Proteome of undifferentiated cultured rice (Oryza sativa) cells (1 to 242 of 1939)

Undifferentiated rice cells grown in culture were digested with trypsin and analysed by shotgun nanoLC-MS/MS after several kinds of peptide fractionation. The study used the spectra for proteogenomics, matching peptides to the rice genome to confirm gene models and to find new ones. Amounts here come from spectral counts pooled across all fractions.

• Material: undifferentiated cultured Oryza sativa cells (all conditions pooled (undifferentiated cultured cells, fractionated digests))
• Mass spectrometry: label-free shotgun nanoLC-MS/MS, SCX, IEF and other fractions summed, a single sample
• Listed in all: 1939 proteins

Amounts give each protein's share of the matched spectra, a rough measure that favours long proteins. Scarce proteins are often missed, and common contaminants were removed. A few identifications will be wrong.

| Symbol | Protein id | Name | Amount (ppm) |
| --- | --- | --- | --- |
| ENO1 | Q42971 | Enolase | 14000 |
| ADH1 | Q2R8Z5 | Alcohol dehydrogenase 1 | 13000 |
| FBA3 | Q5N725 | Fructose-bisphosphate aldolase 3, cytoplasmic | 11000 |
| GAPC3 | Q6K5G8 | Glyceraldehyde-3-phosphate dehydrogenase 3, cytosolic | 8300 |
| ACC2 | B9FK36 | Acetyl-CoA carboxylase 2 | 7400 |
| REFA1 | O64937 | Elongation factor 1-alpha | 7100 |
| HSP81-3 | Q07078 | Heat shock protein 81-3 | 6100 |
| LOC_Os10g32550 | Q7G2N7 | Chaperonin CPN60-1, mitochondrial, putative, expressed | 5900 |
| Os02g0519900 | A3A7F2 | Elongation factor 2 | 5900 |
| Os12g0104800 | Q2QYW2 | Clathrin heavy chain 2 | 5400 |
| B1377B10.19 | Q6ASU8 | Translational activator | 4500 |
| TPI | P48494 | Triosephosphate isomerase, cytosolic | 4500 |
| P0680A03.20-1 | Q5WAB4 | Splicing factor Prp8 | 4400 |
| LOC_Os11g47760 | Q53NM9 | Heat shock cognate 70 kDa protein, putative, expressed | 4000 |
| OsJ_35924 | B9GCX0 | HECT-type E3 ubiquitin transferase | 3900 |
| Os10g0478200 | Q7XDC8 | Malate dehydrogenase, cytoplasmic | 3800 |
| PDC2 | Q10MW3 | Pyruvate decarboxylase 2 | 3700 |
| Os03g0711400 | Q9AUR8 | Coatomer subunit alpha-1 | 3700 |
| TUBB4 | P45960 | Tubulin beta-4 chain | 3700 |
| VDAC2 | Q6L5I5 | Mitochondrial outer membrane protein porin 2 | 3700 |
| Os02g0169300 | B9EZR6 | Phosphoglycerate kinase | 3500 |
| Os03g0151800 | A0A8J8Y500 | Os03g0151800 protein | 3400 |
| OsJ_05035 | B9F1R2 | RNA helicase | 3400 |
| Os01g0681900 | Q0JKD0 | Glutamate synthase 1 [NADH], chloroplastic | 3400 |
| Os04g0677500 | Q0J908 | Pyruvate kinase | 3200 |
| Os05g0482700 | Q5KQH5 | phosphoglycerate mutase (2,3-diphosphoglycerate-independent) | 3100 |
| Os01g0685800 | Q0JKB4 | ATP synthase subunit beta | 3100 |
| RACK1A | P49027 | Small ribosomal subunit protein RACK1z | 3100 |
| FBA1 | P17784 | Fructose-bisphosphate aldolase 1, cytoplasmic | 3000 |
| BIG | A0A3R5SQC7 | Auxin transport protein BIG | 3000 |
| OJ1134F05.4 | A3AEA3 | Phosphoserine aminotransferase | 3000 |
| OSJNBb0122C16.10 | Q6AU01 | Tubulin alpha chain | 2900 |
| DUT | Q10FF9 | Deoxyuridine 5'-triphosphate nucleotidohydrolase | 2900 |
| VDAC1 | Q6K548 | Mitochondrial outer membrane protein porin 1 | 2900 |
| B1099D03.28 | Q5N8R3 | phosphoribosylformylglycinamidine synthase | 2900 |
| GF14F | Q06967 | 14-3-3-like protein GF14-F | 2800 |
| CARB | B9EXM2 | Carbamoyl phosphate synthase arginine-specific large chain, chloroplastic | 2800 |
| PDX11 | Q69LA6 | Probable pyridoxal 5'-phosphate synthase subunit PDX1.1 | 2800 |
| Os11g0455500 | A0A0P0Y1Y5 | Adenosylhomocysteinase | 2800 |
| TPP2 | Q6ESI7 | Tripeptidyl-peptidase 2 | 2800 |
| RAN2 | Q7GD79 | GTP-binding nuclear protein Ran-2 | 2600 |
| Os12g0145700 | Q2QXR8 | Pyruvate kinase 2, cytosolic | 2600 |
| OSJNBa0035I01.3 | Q688F7 | Histone deacetylase HD2 | 2600 |
| Os07g0662500 | P29545 | Elongation factor 1-beta | 2600 |
| RPL9 | P49210 | Large ribosomal subunit protein uL6 | 2500 |
| Os05g0469800 | Q6AUJ8 | pyruvate decarboxylase | 2500 |
| Os07g0638400 | P0C5D1 | 1-Cys peroxiredoxin B | 2500 |
| Os01g0938900 | Q7F347 | Nascent polypeptide associated complex alpha chain | 2400 |
| Os02g0167700 | B9F386 | Cullin-associated NEDD8-dissociated protein 1 | 2400 |
| R40C1 | Q10M12 | Ricin B-like lectin R40C1 | 2400 |
| OsJ_08332 | B9F2X6 | Uncharacterized protein | 2300 |
| Os01g0328700 | A0A9K3Y894 | Dihydrolipoyl dehydrogenase | 2300 |
| Os02g0121300 | A0A0P0VE12 | Peptidyl-prolyl cis-trans isomerase | 2300 |
| OsJ_22145 | B9FQ68 | isoleucine--tRNA ligase | 2300 |
| DHAR1 | Q65XA0 | Probable glutathione S-transferase DHAR1, cytosolic | 2300 |
| Os07g0188800 | Q6Z4E4 | methylmalonate-semialdehyde dehydrogenase (CoA acylating) | 2300 |
| Os02g0591700 | Q69L78 | 60S ribosomal protein L6 | 2300 |
| LOC_Os03g02260 | Q10SR3 | 70 kDa heat shock protein | 2300 |
| OsJ_12660 | B9F5T2 | Translation initiation factor 5A C-terminal domain-containing protein | 2300 |
| RUB1 | P0C030 | Ubiquitin-NEDD8-like protein RUB1 | 2300 |
| SUS1 | P31924 | Sucrose synthase 1 | 2200 |
| RPL5B | Q8L4L4 | Large ribosomal subunit protein uL18y | 2200 |
| GAPC2 | Q7FAH2 | Glyceraldehyde-3-phosphate dehydrogenase 2, cytosolic | 2200 |
| OsJ_13042 | B9F6V9 | S5 DRBM domain-containing protein | 2200 |
| VDAC5 | Q84P97 | Mitochondrial outer membrane protein porin 5 | 2200 |
| Os12g0567700 | A3CIJ6 | Os12g0567700 protein | 2200 |
| Os04g0656100 | Q7XPY2 | Plasma membrane ATPase | 2200 |
| LOC_Os11g06750 | Q0IUC6 | Os11g0168200 protein | 2200 |
| Os10g0573800 | A3C7K0 | Os10g0573800 protein | 2100 |
| SG12 | Q0DKF0 | Large ribosomal subunit protein uL16y | 2100 |
| Os02g0644100 | Q6H660 | Os02g0644100 protein | 2100 |
| PDIL1-1 | Q53LQ0 | Protein disulfide isomerase-like 1-1 | 2100 |
| Os06g0701100 | P35683 | Eukaryotic initiation factor 4A-1 | 2100 |
| Os12g0623900 | Q2QLY5 | 5-methyltetrahydropteroyltriglutamate--homocysteine methyltransferase 1 | 2100 |
| RPS4 | P49398 | Small ribosomal subunit protein eS4 | 2100 |
| LOC_Os12g30540 | Q2QQM3 | ubiquitinyl hydrolase 1 | 2100 |
| ATPA | P0C522 | ATP synthase subunit alpha, mitochondrial | 2100 |
| APX7 | Q7XJ02 | Probable L-ascorbate peroxidase 7, chloroplastic | 2100 |
| Os04g0598200 | A0A5S6RBU0 | Os04g0598200 protein | 2100 |
| OSJNBa0026E05.6 | Q6YXY3 | Splicing factor 3b, subunit 3, 130kDa | 2100 |
| Os01g0180800 | A0A8J8XXV6 | Heat shock protein | 2100 |
| Os01g0760600 | P37833 | Aspartate aminotransferase, cytoplasmic | 2100 |
| Os08g0136800 | A3BPF7 | 33 kDa secretory protein | 2100 |
| Os03g0851100 | A3APT4 | Elongation factor Tu | 2100 |
| NSHB2 | O04985 | Anaerobic nitrite reductase NSHB2 | 2000 |
| Os07g0608500 | A3BM20 | 30S ribosomal protein S3, chloroplastic | 2000 |
| RPL7A-1 | P35685 | Large ribosomal subunit protein eL8z | 2000 |
| UGD3 | Q9AUV6 | UDP-glucose 6-dehydrogenase 3 | 1900 |
| OSJNBb0081K01.9 | A3AMU0 | Os03g0756000 protein | 1900 |
| Os04g0650800 | A0A0P0WFN9 | D-3-phosphoglycerate dehydrogenase | 1900 |
| Os02g0102900 | B9F1P3 | Os02g0102900 protein | 1800 |
| OsJ_09668 | A0A8J8XJZ0 | Small ribosomal subunit protein uS2 | 1800 |
| OsJ_23484 | B9FW29 | Protein RRP5 homolog | 1800 |
| Os09g0252100 | Q0J366 | Os09g0252100 protein | 1800 |
| Os03g0136900 | Q0DVC6 | Aconitate hydratase | 1800 |
| APX1 | Q10N21 | L-ascorbate peroxidase 1, cytosolic | 1800 |
| Os03g0154700 | Q0IRR9 | 30S ribosomal protein S4, chloroplastic | 1800 |
| OSJNBa0070C17.20 | Q7XLC9 | OSJNBa0070C17.20 protein | 1800 |
| Os02g0817700 | Q84P96 | acetyl-CoA C-acyltransferase | 1800 |
| Os09g0553200 | A0A8J8Y9S8 | UTP--glucose-1-phosphate uridylyltransferase | 1700 |
| Os03g0405900 | Q7Y0F2 | Probable nucleoredoxin 1-2 | 1700 |
| Os01g0839900 | A0A8J8Y991 | Os01g0839900 protein | 1700 |
| Os02g0718900 | P31691 | ADP,ATP carrier protein, mitochondrial | 1700 |
| PURA1 | Q10R17 | Adenylosuccinate synthetase 1, chloroplastic | 1700 |
| OSJNBa0035M09.3 | Q7X8D0 | OSJNBa0035M09.3 protein | 1700 |
| LOC_Os03g64210 | Q7X9A7 | 60 kDa chaperonin alpha subunit | 1700 |
| Os07g0614500 | Q40680 | Elongation factor 1-delta 1 | 1700 |
| P0582D05.112 | A0A0P0XBD5 | Cold shock protein-1 | 1700 |
| Os07g0657200 | Q0D3Z9 | Os07g0657200 protein | 1700 |
| SAM1 | Q0DKY4 | S-adenosylmethionine synthase 1 | 1700 |
| A0A8J8XHR7 | A0A8J8XHR7 | 60S ribosomal protein L4/L1 | 1700 |
| RPS3A | P49397 | Small ribosomal subunit protein eS1 | 1700 |
| PAE1 | Q9LSU1 | Proteasome subunit alpha type-5 | 1600 |
| A0A8J8XLP0 | A0A8J8XLP0 | Alanine aminotransferase 2 | 1600 |
| Os01g0120800 | Q0JR43 | Eukaryotic translation initiation factor 3 subunit A | 1600 |
| Os01g0817700 | Q5QMK7 | phosphoglycerate mutase (2,3-diphosphoglycerate-independent) | 1600 |
| OsJ_32925 | A0A8J8XUE9 | 2-isopropylmalate synthase | 1600 |
| P0603C10.39-1 | B9FSL7 | Fructose/tagatose bisphosphate aldolase | 1600 |
| Os01g0937100 | Q8S1V0 | Os01g0937100 protein | 1600 |
| OsJ_27438 | Q6ZA87 | Malate dehydrogenase | 1600 |
| ADK-B | Q08480 | Adenylate kinase 4 | 1600 |
| MDAR3 | Q652L6 | Monodehydroascorbate reductase 3, cytosolic | 1600 |
| Os05g0350500 | Q5W6H1 | ERBB-3 BINDING PROTEIN 1 | 1600 |
| Os03g0337800 | A0A8J8Y344 | Ribosomal protein L19 | 1600 |
| Os04g0339400 | Q7XQ45 | Probable aldo-keto reductase 3 | 1500 |
| Os09g0115400 | Q6YYV1 | Polyadenylate-binding protein | 1500 |
| Os03g0305100 | Q0DSJ4 | 4-coumarate--CoA ligase | 1500 |
| PBF1 | O64464 | Proteasome subunit beta type-1 | 1500 |
| Os10g0563700 | A3C7D3 | Nucleoside diphosphate kinase | 1500 |
| GDH1 | Q852M0 | Glutamate dehydrogenase 1, mitochondrial | 1500 |
| RPL18A | Q943F3 | Large ribosomal subunit protein eL20 | 1500 |
| Os06g0668200 | Q655T1 | Phosphoglycerate kinase | 1500 |
| Os02g0218200 | Q6Z6L4 | Aminopeptidase M1-A | 1500 |
| OsJ_34931 | B9GBE8 | E1 ubiquitin-activating enzyme | 1500 |
| Os07g0622100 | Q8LH97 | 40S ribosomal protein S6 | 1500 |
| Os01g0926300 | Q5JK10 | Os01g0926300 protein | 1500 |
| Os02g0794700 | Q6K669 | Leucine aminopeptidase 2, chloroplastic | 1500 |
| OsJ_35136 | A0A8J8XJN7 | 60S acidic ribosomal protein P0 | 1500 |
| PDIL2-1 | Q75M08 | Protein disulfide isomerase-like 2-1 | 1500 |
| Os12g0150100 | A3CEZ4 | Os12g0150100 protein | 1500 |
| Os06g0571400 | Q5Z627 | Elongation factor 1-gamma 3 | 1500 |
| LOC_Os03g04750 | Q10RZ3 | 60S ribosomal protein L21, putative, expressed | 1500 |
| Os09g0503400 | A0A0P0XP69 | leucine--tRNA ligase | 1400 |
| UAM1 | Q8H8T0 | UDP-arabinopyranose mutase 1 | 1400 |
| SKP1 | Q6PL11 | SKP1-like protein 1 | 1400 |
| RCS1 | Q9XEA6 | Cysteine synthase | 1400 |
| Os02g0621700 | Q6K9N6 | Succinate--CoA ligase [ADP-forming] subunit beta, mitochondrial | 1400 |
| OsJ_19048 | B9FKX6 | Transcription elongation factor spt6 | 1400 |
| GF14C | Q6ZKC0 | 14-3-3-like protein GF14-C | 1400 |
| PFP-BETA | A3BA88 | Pyrophosphate--fructose 6-phosphate 1-phosphotransferase subunit beta | 1400 |
| PRXIIC | Q9FR35 | Peroxiredoxin-2C | 1400 |
| Os01g0721900 | Q8W0D1 | Os01g0721900 protein | 1400 |
| Os01g0654500 | A0A8J8XY43 | Isocitrate dehydrogenase | 1400 |
| OsJ_19759 | B9FJ04 | Eukaryotic translation initiation factor 5B | 1400 |
| OsJ_10496 | A0A8J8YQ41 | 40S ribosomal protein S7 | 1400 |
| OSJNBa0016A21.128-2 | Q0D7N0 | 40S ribosomal protein S12 | 1400 |
| Os01g0649100 | A2ZW04 | Malate dehydrogenase | 1300 |
| APX2 | Q9FE01 | L-ascorbate peroxidase 2, cytosolic | 1300 |
| LOC_Os11g29190 | Q2R4A1 | Small ribosomal subunit protein uS7c | 1300 |
| Os03g0576700 | A3AJT4 | 60S ribosomal protein L13 | 1300 |
| OsJ_28006 | B9G1W2 | peptidylprolyl isomerase | 1300 |
| CRO1 | Q9SLY8 | Calreticulin | 1300 |
| Os02g0131300 | A3A2T4 | ATP synthase | 1300 |
| RPL10A | B7F845 | Large ribosomal subunit protein uL1 | 1300 |
| Os05g0350600 | Q0DIY4 | Os05g0350600 protein | 1300 |
| OsJ_15076 | A3AUK5 | Prohibitin | 1300 |
| Os02g0717400 | Q6ZGV8 | Clustered mitochondria protein homolog | 1300 |
| ACT1 | Q10DV7 | Actin-1 | 1300 |
| Os05g0256000 | Q0DJM3 | Eukaryotic translation initiation factor 3 subunit I | 1300 |
| PAF1 | P52428 | Proteasome subunit alpha type-1 | 1300 |
| RPS19A | P40978 | Small ribosomal subunit protein eS19 | 1300 |
| Os06g0143900 | Q5VQ78 | Coatomer subunit beta'-1 | 1300 |
| Os03g0804800 | B9F6J9 | CCT-theta | 1300 |
| P0030G11.15 | Q6Z6I4 | Structural maintenance of chromosomes protein | 1200 |
| TBP1 | P46465 | 26S proteasome regulatory subunit 6A homolog | 1200 |
| GRXS11 | Q0IWL9 | Monothiol glutaredoxin-S11 | 1200 |
| SODA | Q43008 | Superoxide dismutase [Mn], mitochondrial | 1200 |
| LOC_Os03g44484 | Q10G20 | DNA-directed RNA polymerase subunit beta | 1200 |
| Os08g0478200 | Q7XXS0 | ATP synthase subunit d, mitochondrial | 1200 |
| Os05g0155100 | Q5WMY3 | Os05g0155100 protein | 1200 |
| GRXC6 | P55142 | Glutaredoxin-C6 | 1200 |
| OsJ_19397 | B9FLE3 | Ribosomal eL28/Mak16 domain-containing protein | 1200 |
| Os04g0620700 | Q7XTT4 | Nucleolin 2 | 1200 |
| Os05g0540300 | A0A0P0WQG6 | Chaperonin | 1200 |
| Os09g0491772 | B9G4B3 | Os09g0491772 protein | 1200 |
| Os05g0501700 | Q0DGY7 | Os05g0501700 protein | 1200 |
| NSHB1 | O04986 | Anaerobic nitrite reductase NSHB1 | 1200 |
| GF14D | Q2R2W2 | 14-3-3-like protein GF14-D | 1200 |
| Os04g0349500 | A3ASN4 | 40S ribosomal protein S8 | 1200 |
| GLU | Q69RJ0 | Ferredoxin-dependent glutamate synthase, chloroplastic | 1200 |
| Os04g0674400 | Q7XQ97 | Anamorsin homolog 1 | 1200 |
| A0A979HL75 | A0A979HL75 | 5-oxoprolinase | 1200 |
| LOC_Os03g21950 | Q10LR5 | fumarate hydratase | 1200 |
| OSJNBa0029H02.21 | Q7XT72 | OSJNBa0029H02.21 protein | 1200 |
| OJ1020_C02.12 | A0A0P0VE43 | Glycine-rich protein 2 | 1200 |
| OsJ_24760 | B9FXY3 | SEC7 domain-containing protein | 1200 |
| OsJ_22426 | Q655B2 | T-complex protein 1 subunit eta | 1200 |
| Os02g0739600 | Q6Z5N4 | Pyruvate dehydrogenase E1 component subunit alpha-1, mitochondrial | 1200 |
| OsJ_16146 | B9FCH2 | Uncharacterized protein | 1200 |
| Os01g0238600 | A0A0N7KCM7 | Os01g0238600 protein | 1100 |
| Os02g0768600 | Q0DX85 | inorganic diphosphatase | 1100 |
| OsJ_05362 | A3A338 | TOG domain-containing protein | 1100 |
| 134P10.11 | Q84ZY2 | transketolase | 1100 |
| Os02g0236000 | B9F4H1 | Aspartate aminotransferase | 1100 |
| Os02g0788400 | A3AC46 | Eukaryotic translation initiation factor 3 subunit G | 1100 |
| MFP | Q8W1L6 | Peroxisomal fatty acid beta-oxidation multifunctional protein | 1100 |
| B9GCK4 | B9GCK4 | Uncharacterized protein | 1100 |
| APX6 | P0C0L1 | Probable L-ascorbate peroxidase 6, chloroplastic/mitochondrial | 1100 |
| R40G2 | Q6Z4N6 | Ricin B-like lectin R40G2 | 1100 |
| OsJ_16892 | B9FM56 | Cupin type-1 domain-containing protein | 1100 |
| Os09g0258600 | A3BWK9 | Os09g0258600 protein | 1100 |
| Os04g0687100 | B9FDQ0 | Soluble inorganic pyrophosphatase | 1100 |
| Os07g0577700 | Q6ZL94 | Succinate--CoA ligase [ADP-forming] subunit alpha, mitochondrial | 1100 |
| PAB1 | Q10KF0 | Proteasome subunit alpha type-2 | 1100 |
| OsJ_36277 | B9GDE8 | SAM domain-containing protein | 1100 |
| Os02g0774300 | A0A0P0VQ36 | DnaK-type molecular chaperone | 1100 |
| Os08g0548900 | Q6YT00 | Proteasome subunit alpha type-7-A | 1100 |
| OSJNBa0030J19.9 | Q0DR87 | Os03g0408300 protein | 1100 |
| P0710F09.103 | Q69QT0 | Acetyltransferase component of pyruvate dehydrogenase complex | 1000 |
| Os11g0128800 | A0A8J8Y5E0 | Homoserine dehydrogenase | 1000 |
| A0A8J8YFV1 | A0A8J8YFV1 | 'putative endo-1,31,4-beta-D-glucanase | 1000 |
| TCTP | P35681 | Translationally-controlled tumor protein homolog | 1000 |
| PRXIIE-1 | Q69TY4 | Peroxiredoxin-2E-1, chloroplastic | 1000 |
| Os06g0114000 | Q0DF58 | Chaperonin 60 beta | 1000 |
| OsJ_18908 | B9FKR5 | alanine--glyoxylate transaminase | 1000 |
| Os02g0714600 | Q6ZFT5 | Ribose-phosphate pyrophosphokinase 4 | 1000 |
| P0665A11.32 | Q94ED6 | ubiquitinyl hydrolase 1 | 1000 |
| Os03g0406200 | Q40682 | Elongation factor 1-delta 2 | 990 |
| Os02g0815500 | Q0DWH1 | Alcohol dehydrogenase class-3 | 990 |
| OsJ_25347 | B9FUI2 | Uncharacterized protein | 990 |
| OsJ_18835 | B9FJJ1 | PWWP domain-containing protein | 990 |
| BIP1 | Q6Z7B0 | Heat shock 70 kDa protein BIP1 | 990 |
| A0A8J8XS47 | A0A8J8XS47 | Uncharacterized protein | 990 |
| B9FNL6 | B9FNL6 | Ribosomal protein L15 | 990 |
| PAA1 | Q9LSU3 | Proteasome subunit alpha type-6 | 990 |
| Os02g0235600 | A0A0P0VGV0 | Os02g0235600 protein | 990 |
| OSJNBb0033N16.5 | A0A0P0W2Q2 | phosphoglucomutase (alpha-D-glucose-1,6-bisphosphate-dependent) | 990 |
| Os02g0770000 | A3ABR8 | Proteasome subunit beta | 960 |
| Os01g0174300 | Q0JQA1 | NADH-cytochrome b5 reductase | 960 |
| Os03g0276500 | A3AGK4 | Os03g0276500 protein | 960 |
| Os08g0342400 | Q6ZD10 | Os08g0342400 protein | 960 |
| Os09g0535000 | Q69K00 | Os09g0535000 protein | 960 |

Glycolytic enzymes such as enolase, aldolase, GAPDH and triosephosphate isomerase top the list. Alongside them sit alcohol dehydrogenase 1 and pyruvate decarboxylase, the fermentation enzymes typical of dense, poorly aerated suspension cultures. Spectral counts favour long proteins, so very large ones such as acetyl-CoA carboxylase, clathrin heavy chain, Prp8 and the auxin transport protein BIG probably rank higher than their molar amounts would put them.